== INMT (Indolethylamine N-methyltransferase), Equus caballus ==

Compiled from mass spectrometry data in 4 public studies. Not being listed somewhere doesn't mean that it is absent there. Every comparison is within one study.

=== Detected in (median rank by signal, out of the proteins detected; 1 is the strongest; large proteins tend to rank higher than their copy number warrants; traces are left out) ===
articular cartilage [rank 1100 of 3000 (1 study)]
right atrium [rank 1800 of 3900 (2 studies, 1300 to 2400)]
left atrium [rank 1800 of 3100 (1 study)]
superficial digital flexor tendon [rank 2300 of 4600 (1 study)]
deep digital flexor tendon [rank 2600 of 3900 (1 study)]
right ventricle [rank 2900 of 4600 (1 study)]

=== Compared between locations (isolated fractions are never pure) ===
superficial digital flexor tendon vs common digital extensor tendon — Equus caballus — 2.1x higher (n=19)